Title: Daphnia magna APZ42_029335, Integrin alpha-PS2

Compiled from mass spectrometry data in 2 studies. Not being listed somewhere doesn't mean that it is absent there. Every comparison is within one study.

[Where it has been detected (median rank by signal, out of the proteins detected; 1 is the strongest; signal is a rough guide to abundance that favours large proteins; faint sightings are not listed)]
- whole body: #1200 of 4400 (1 study)
- whole organism: #1400 of 2300 (1 study)
- gut: #2300 of 5000 (1 study)